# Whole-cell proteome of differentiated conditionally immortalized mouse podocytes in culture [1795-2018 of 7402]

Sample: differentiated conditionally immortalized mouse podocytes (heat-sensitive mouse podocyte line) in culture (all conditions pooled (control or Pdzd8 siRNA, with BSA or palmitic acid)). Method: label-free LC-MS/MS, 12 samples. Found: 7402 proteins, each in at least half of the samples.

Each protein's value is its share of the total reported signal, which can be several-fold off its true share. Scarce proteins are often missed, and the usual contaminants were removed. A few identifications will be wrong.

| symbol | accession | protein name | share (ppm) |
| --- | --- | --- | --- |
| Ipo9 | Q91YE6 | Importin-9 | 64 |
| Sympk | Q80X82 | Symplekin | 64 |
| Pcyt1a | P49586 | Choline-phosphate cytidylyltransferase A | 64 |
| Prkar2a | P12367 | cAMP-dependent protein kinase type II-alpha regulatory subunit | 64 |
| Cux1 | P53564 | Homeobox protein cut-like 1 | 64 |
| St3gal5 | O88829 | Lactosylceramide alpha-2,3-sialyltransferase | 63 |
| Elob | P62869 | Elongin-B | 63 |
| Map2k1 | P31938 | Dual specificity mitogen-activated protein kinase kinase 1 | 63 |
| U2af1 | Q9D883 | Splicing factor U2AF 35 kDa subunit | 63 |
| Trip10 | Q8CJ53 | Cdc42-interacting protein 4 | 63 |
| Rela | Q04207 | Transcription factor p65 | 63 |
| Pdcl3 | Q8BVF2 | Phosducin-like protein 3 | 63 |
| Drg2 | Q9QXB9 | Developmentally-regulated GTP-binding protein 2 | 63 |
| Pik3c2a | Q61194 | Phosphatidylinositol 4-phosphate 3-kinase C2 domain-containing subunit alpha | 63 |
| Cdh11 | P55288 | Cadherin-11 | 63 |
| Hspa1b | P17879 | Heat shock 70 kDa protein 1B | 63 |
| Ptma | P26350 | Prothymosin alpha | 63 |
| Smarca4 | Q3TKT4 | SWI/SNF-related matrix-associated actin-dependent regulator of chromatin subfamily A member 4 | 63 |
| Psat1 | Q99K85 | Phosphoserine aminotransferase | 63 |
| Adk | P55264 | Adenosine kinase | 63 |
| Slmap | Q3URD3 | Sarcolemmal membrane-associated protein | 63 |
| Specc1 | Q5SXY1 | Cytospin-B | 63 |
| Anp32a | O35381 | Acidic leucine-rich nuclear phosphoprotein 32 family member A | 63 |
| Adsl | P54822 | Adenylosuccinate lyase | 63 |
| Phf3 | B2RQG2 | PHD finger protein 3 | 63 |
| Dlgap4 | B1AZP2 | Disks large-associated protein 4 | 63 |
| Slc7a1 | Q09143 | High affinity cationic amino acid transporter 1 | 62 |
| Lrrc8a | Q80WG5 | Volume-regulated anion channel subunit LRRC8A | 62 |
| Jpt2 | Q6PGH2 | Jupiter microtubule associated homolog 2 | 62 |
| Jag1 | Q9QXX0 | Protein jagged-1 | 62 |
| Dennd2b | Q924W7 | DENN domain-containing protein 2B | 62 |
| Nup62 | Q63850 | Nuclear pore glycoprotein p62 | 62 |
| Prune1 | Q8BIW1 | Exopolyphosphatase PRUNE1 | 62 |
| Rhoc | Q62159 | Rho-related GTP-binding protein RhoC | 62 |
| Lzic | Q8K3C3 | Protein LZIC | 62 |
| Ufl1 | Q8CCJ3 | E3 UFM1-protein ligase 1 | 62 |
| Nup58 | Q8R332 | Nucleoporin p58/p45 | 62 |
| Septin5 | Q9Z2Q6 | Septin-5 | 62 |
| Psmb4 | P99026 | Proteasome subunit beta type-4 | 61 |
| Rpl13a | P19253 | Large ribosomal subunit protein uL13 | 61 |
| Msh2 | P43247 | DNA mismatch repair protein Msh2 | 61 |
| Hmox2 | O70252 | Heme oxygenase 2 | 61 |
| Ikbkb | O88351 | Inhibitor of nuclear factor kappa-B kinase subunit beta | 61 |
| Srsf6 | Q3TWW8 | Serine/arginine-rich splicing factor 6 | 61 |
| Eppk1 | Q8R0W0 | Epiplakin | 61 |
| Suclg2 | Q9Z2I8 | Succinate--CoA ligase [GDP-forming] subunit beta, mitochondrial | 61 |
| Igf2bp3 | Q9CPN8 | Insulin-like growth factor 2 mRNA-binding protein 3 | 61 |
| Cdk18 | Q04899 | Cyclin-dependent kinase 18 | 61 |
| P3h2 | Q8CG71 | Prolyl 3-hydroxylase 2 | 61 |
| Dnajc9 | Q91WN1 | DnaJ homolog subfamily C member 9 | 61 |
| Axl | Q00993 | Tyrosine-protein kinase receptor UFO | 61 |
| Pcyox1l | Q8C7K6 | Prenylcysteine oxidase 1-like | 61 |
| Rbbp9 | O88851 | Serine hydrolase RBBP9 | 61 |
| Ndufb10 | Q9DCS9 | NADH dehydrogenase [ubiquinone] 1 beta subcomplex subunit 10 | 61 |
| Diaph2 | O70566 | Protein diaphanous homolog 2 | 61 |
| Tkfc | Q8VC30 | Triokinase/FMN cyclase | 61 |
| Prkab1 | Q9R078 | 5'-AMP-activated protein kinase subunit beta-1 | 61 |
| Epm2aip1 | Q8VEH5 | EPM2A-interacting protein 1 | 61 |
| Uba3 | Q8C878 | NEDD8-activating enzyme E1 catalytic subunit | 61 |
| Rwdd1 | Q9CQK7 | RWD domain-containing protein 1 | 61 |
| Ube2o | Q6ZPJ3 | (E3-independent) E2 ubiquitin-conjugating enzyme UBE2O | 61 |
| Glipr2 | Q9CYL5 | Golgi-associated plant pathogenesis-related protein 1 | 61 |
| Stambp | Q9CQ26 | STAM-binding protein | 60 |
| Hbs1l | Q69ZS7 | HBS1-like protein | 60 |
| Mrtfb | P59759 | Myocardin-related transcription factor B | 60 |
| Nherf2 | Q9JHL1 | Na(+)/H(+) exchange regulatory cofactor NHE-RF2 | 60 |
| Cyb5r1 | Q9DB73 | NADH-cytochrome b5 reductase 1 | 60 |
| Loxl1 | P97873 | Lysyl oxidase homolog 1 | 60 |
| Ppp3r1 | Q63810 | Calcineurin subunit B type 1 | 60 |
| Snrpa1 | P57784 | U2 small nuclear ribonucleoprotein A' | 60 |
| Hibch | Q8QZS1 | 3-hydroxyisobutyryl-CoA hydrolase, mitochondrial | 60 |
| Brox | Q8K2Q7 | BRO1 domain-containing protein BROX | 60 |
| Mob1b | Q8BPB0 | MOB kinase activator 1B | 60 |
| Acsl1 | P41216 | Long-chain-fatty-acid--CoA ligase 1 | 60 |
| Cpsf3 | Q9QXK7 | Cleavage and polyadenylation specificity factor subunit 3 | 60 |
| Acin1 | Q9JIX8 | Apoptotic chromatin condensation inducer in the nucleus | 60 |
| Rexo2 | Q9D8S4 | Oligoribonuclease, mitochondrial | 60 |
| Btaf1 | E9QAE3 | B-TFIID TATA-box binding protein associated factor 1 | 60 |
| Cavin2 | Q63918 | Caveolae-associated protein 2 | 60 |
| Cpne1 | Q8C166 | Copine-1 | 60 |
| Bud31 | Q6PGH1 | Protein BUD31 homolog | 60 |
| Slc4a2 | P13808 | Anion exchange protein 2 | 60 |
| Dbt | P53395 | Lipoamide acyltransferase component of branched-chain alpha-keto acid dehydrogenase complex, mitochondrial | 60 |
| Wdr91 | Q7TMQ7 | WD repeat-containing protein 91 | 60 |
| Ripk1 | Q60855 | Receptor-interacting serine/threonine-protein kinase 1 | 60 |
| Wnt5a | P22725 | Protein Wnt-5a | 60 |
| Igbp1 | Q61249 | Immunoglobulin-binding protein 1 | 59 |
| Akr1e2 | Q9DCT1 | 1,5-anhydro-D-fructose reductase | 59 |
| Sfxn1 | Q99JR1 | Sideroflexin-1 | 59 |
| Pgp | Q8CHP8 | Glycerol-3-phosphate phosphatase | 59 |
| Nif3l1 | Q9EQ80 | NIF3-like protein 1 | 59 |
| Uchl5 | Q9WUP7 | Ubiquitin carboxyl-terminal hydrolase isozyme L5 | 59 |
| Heatr5b | Q8C547 | HEAT repeat-containing protein 5B | 59 |
| Mdn1 | J3QMC5 | Midasin | 59 |
| Gatad2b | Q8VHR5 | Transcriptional repressor p66-beta | 59 |
| Svil | Q8K4L3 | Supervillin | 59 |
| Folr1 | P35846 | Folate receptor alpha | 59 |
| Serpinb9b | Q9DAV6 | R86 | 59 |
| Dnm3 | Q8BZ98 | Dynamin-3 | 59 |
| Surf4 | Q64310 | Surfeit locus protein 4 | 59 |
| Ece1 | Q4PZA2 | Endothelin-converting enzyme 1 | 59 |
| Rps24 | P62849 | Small ribosomal subunit protein eS24 | 59 |
| Cbx3 | P23198 | Chromobox protein homolog 3 | 59 |
| Usp4 | P35123 | Ubiquitin carboxyl-terminal hydrolase 4 | 59 |
| Emc2 | Q9CRD2 | ER membrane protein complex subunit 2 | 59 |
| Ascc3 | E9PZJ8 | Activating signal cointegrator 1 complex subunit 3 | 59 |
| Polr2a | P08775 | DNA-directed RNA polymerase II subunit RPB1 | 59 |
| Gnpda1 | O88958 | Glucosamine-6-phosphate deaminase 1 | 59 |
| Mecp2 | Q9Z2D6 | Methyl-CpG-binding protein 2 | 59 |
| Wdr45b | Q9CR39 | WD repeat domain phosphoinositide-interacting protein 3 | 59 |
| Prkci | Q62074 | Protein kinase C iota type | 59 |
| Pym1 | Q8CHP5 | Partner of Y14 and mago | 59 |
| Rbm17 | Q8JZX4 | Splicing factor 45 | 59 |
| Tp53bp1 | P70399 | TP53-binding protein 1 | 59 |
| Rps10 | P63325 | Small ribosomal subunit protein eS10 | 59 |
| Rtf1 | A2AQ19 | RNA polymerase-associated protein RTF1 homolog | 59 |
| Tcirg1 | Q9JHF5 | V-type proton ATPase subunit a | 58 |
| Rpa1 | Q8VEE4 | Replication protein A 70 kDa DNA-binding subunit | 58 |
| Rad23a | P54726 | UV excision repair protein RAD23 homolog A | 58 |
| Ppp1r21 | Q3TDD9 | Protein phosphatase 1 regulatory subunit 21 | 58 |
| Nrbp1 | Q99J45 | Nuclear receptor-binding protein | 58 |
| Ndufv2 | Q9D6J6 | NADH dehydrogenase [ubiquinone] flavoprotein 2, mitochondrial | 58 |
| Uap1 | Q91YN5 | UDP-N-acetylhexosamine pyrophosphorylase | 58 |
| Akt1 | P31750 | RAC-alpha serine/threonine-protein kinase | 58 |
| Srprb | P47758 | Signal recognition particle receptor subunit beta | 58 |
| Asah2 | Q9JHE3 | Neutral ceramidase | 58 |
| Apool | Q78IK4 | MICOS complex subunit Mic27 | 58 |
| Pals2 | Q9JLB0 | Protein PALS2 | 58 |
| Sgsh | Q9EQ08 | Heparan N-sulfatase | 58 |
| Ppp1r13l | Q5I1X5 | RelA-associated inhibitor | 58 |
| Lztfl1 | Q9JHQ5 | Leucine zipper transcription factor-like protein 1 | 58 |
| Tiprl | Q8BH58 | TIP41-like protein | 58 |
| Ube4a | E9Q735 | Ubiquitin conjugation factor E4 A | 58 |
| Cox4i1 | P19783 | Cytochrome c oxidase subunit 4 isoform 1, mitochondrial | 58 |
| Wdr48 | Q8BH57 | WD repeat-containing protein 48 | 58 |
| Efhd2 | Q9D8Y0 | EF-hand domain-containing protein D2 | 58 |
| Slc39a6 | Q8C145 | Zinc transporter ZIP6 | 58 |
| Eif6 | O55135 | Eukaryotic translation initiation factor 6 | 58 |
| Mtmr2 | Q9Z2D1 | Phosphatidylinositol-3,5-bisphosphate 3-phosphatase MTMR2 | 58 |
| Araf | P04627 | Serine/threonine-protein kinase A-Raf | 58 |
| Map4k5 | Q8BPM2 | Mitogen-activated protein kinase kinase kinase kinase 5 | 57 |
| Washc4 | Q3UMB9 | WASH complex subunit 4 | 57 |
| Rabep2 | Q91WG2 | Rab GTPase-binding effector protein 2 | 57 |
| Ddx3x | Q62167 | ATP-dependent RNA helicase DDX3X | 57 |
| Ces2g | E9PV38 | Carboxylic ester hydrolase | 57 |
| Pik3r1 | P26450 | Phosphatidylinositol 3-kinase regulatory subunit alpha | 57 |
| Prkaa1 | Q5EG47 | 5'-AMP-activated protein kinase catalytic subunit alpha-1 | 57 |
| Tcof1 | O08784 | Treacle protein | 57 |
| Hspa14 | Q99M31 | Heat shock 70 kDa protein 14 | 57 |
| Pds5a | Q6A026 | Sister chromatid cohesion protein PDS5 homolog A | 57 |
| Rnf13 | O54965 | E3 ubiquitin-protein ligase RNF13 | 57 |
| Ncor2 | Q9WU42 | Nuclear receptor corepressor 2 | 57 |
| Xpo5 | Q924C1 | Exportin-5 | 57 |
| Tbc1d23 | Q8K0F1 | TBC1 domain family member 23 | 57 |
| Seh1l | Q8R2U0 | Nucleoporin SEH1 | 57 |
| U2surp | Q6NV83 | U2 snRNP-associated SURP motif-containing protein | 57 |
| Smurf1 | Q9CUN6 | E3 ubiquitin-protein ligase SMURF1 | 57 |
| Ppp3ca | P63328 | Protein phosphatase 3 catalytic subunit alpha | 56 |
| Lrrfip2 | Q91WK0 | Leucine-rich repeat flightless-interacting protein 2 | 56 |
| FRRS1 | Q8K385 | Ferric-chelate reductase 1 | 56 |
| Plekhh2 | Q8C115 | Pleckstrin homology domain-containing family H member 2 | 56 |
| Yes1 | Q04736 | Tyrosine-protein kinase Yes | 56 |
| Col4a4 | Q9QZR9 | Collagen alpha-4(IV) chain | 56 |
| Farsa | Q8C0C7 | Phenylalanine--tRNA ligase alpha subunit | 56 |
| Pals1 | Q9JLB2 | Protein PALS1 | 56 |
| Pofut2 | Q8VHI3 | GDP-fucose protein O-fucosyltransferase 2 | 56 |
| Usp39 | Q3TIX9 | Ubiquitin carboxyl-terminal hydrolase 39 | 56 |
| Cluh | Q5SW19 | Clustered mitochondria protein homolog | 56 |
| Gnl1 | P36916 | Guanine nucleotide-binding protein-like 1 | 56 |
| Echs1 | Q8BH95 | Enoyl-CoA hydratase, mitochondrial | 56 |
| Paf1 | Q8K2T8 | RNA polymerase II-associated factor 1 homolog | 56 |
| Ptbp3 | Q8BHD7 | Polypyrimidine tract-binding protein 3 | 56 |
| Phactr4 | Q501J7 | Phosphatase and actin regulator 4 | 55 |
| Mtrex | Q9CZU3 | Exosome RNA helicase MTR4 | 55 |
| Ttc38 | A3KMP2 | Tetratricopeptide repeat protein 38 | 55 |
| Ptpra | P18052 | Receptor-type tyrosine-protein phosphatase alpha | 55 |
| Idi1 | P58044 | Isopentenyl-diphosphate Delta-isomerase 1 | 55 |
| Shtn1 | Q8K2Q9 | Shootin-1 | 55 |
| Coro7 | Q9D2V7 | Coronin-7 | 55 |
| Plcb4 | Q91UZ1 | 1-phosphatidylinositol 4,5-bisphosphate phosphodiesterase | 55 |
| Cep170 | Q6A065 | Centrosomal protein of 170 kDa | 55 |
| Vps36 | Q91XD6 | Vacuolar protein-sorting-associated protein 36 | 55 |
| Pelp1 | Q9DBD5 | Proline-, glutamic acid- and leucine-rich protein 1 | 55 |
| Qdpr | Q8BVI4 | Dihydropteridine reductase | 55 |
| Wdr77 | Q99J09 | Methylosome protein WDR77 | 55 |
| Csf1 | P07141 | Macrophage colony-stimulating factor 1 | 55 |
| Fkbp15 | Q6P9Q6 | FK506-binding protein 15 | 55 |
| Tsnax | Q9QZE7 | Translin-associated protein X | 55 |
| Cog1 | Q9Z160 | Conserved oligomeric Golgi complex subunit 1 | 55 |
| Dhx30 | Q99PU8 | ATP-dependent RNA helicase DHX30 | 55 |
| Dlst | Q9D2G2 | Dihydrolipoyllysine-residue succinyltransferase component of 2-oxoglutarate dehydrogenase complex, mitochondrial | 55 |
| Lrrc8d | Q8BGR2 | Volume-regulated anion channel subunit LRRC8D | 55 |
| Npc1 | O35604 | NPC intracellular cholesterol transporter 1 | 55 |
| Septin4 | P28661 | Septin-4 | 55 |
| Golim4 | Q8BXA1 | Golgi integral membrane protein 4 | 54 |
| Skt | A2AQ25 | Sickle tail protein | 54 |
| Pnkp | Q9JLV6 | Bifunctional polynucleotide phosphatase/kinase | 54 |
| Rnf213 | E9Q555 | E3 ubiquitin-protein ligase RNF213 | 54 |
| Kifc3 | O35231 | Kinesin-like protein KIFC3 | 54 |
| Strn | O55106 | Striatin | 54 |
| Cyb5a | P56395 | Cytochrome b5 | 54 |
| Rnf14 | Q9JI90 | E3 ubiquitin-protein ligase RNF14 | 54 |
| Vps51 | Q3UVL4 | Vacuolar protein sorting-associated protein 51 homolog | 54 |
| Sdf4 | Q61112 | 45 kDa calcium-binding protein | 54 |
| Cryab | P23927 | Alpha-crystallin B chain | 54 |
| Rragc | Q99K70 | Ras-related GTP-binding protein C | 54 |
| Fyco1 | Q8VDC1 | FYVE and coiled-coil domain-containing protein 1 | 54 |
| Cops6 | O88545 | COP9 signalosome complex subunit 6 | 54 |
| Safb | D3YXK2 | Scaffold attachment factor B1 | 54 |
| Rab10 | P61027 | Ras-related protein Rab-10 | 54 |
| Tfip11 | Q9ERA6 | Tuftelin-interacting protein 11 | 54 |
| Speg | Q62407 | Striated muscle-specific serine/threonine-protein kinase | 54 |
| Nup88 | Q8CEC0 | Nuclear pore complex protein Nup88 | 54 |
| Pex19 | Q8VCI5 | Peroxisomal biogenesis factor 19 | 54 |
| Napg | Q9CWZ7 | Gamma-soluble NSF attachment protein | 54 |
| Ahcyl1 | Q80SW1 | S-adenosylhomocysteine hydrolase-like protein 1 | 54 |
| Hsd17b10 | O08756 | 3-hydroxyacyl-CoA dehydrogenase type-2 | 54 |
| Txlna | Q6PAM1 | Alpha-taxilin | 54 |
| Nup188 | Q6ZQH8 | Nucleoporin NUP188 | 54 |
| Ltn1 | Q6A009 | E3 ubiquitin-protein ligase listerin | 53 |
| Lrrc8c | Q8R502 | Volume-regulated anion channel subunit LRRC8C | 53 |
| Spcs2 | Q9CYN2 | Signal peptidase complex subunit 2 | 53 |
| Ric8a | Q3TIR3 | Chaperone Ric-8A | 53 |
| Tap1 | P21958 | Antigen peptide transporter 1 | 53 |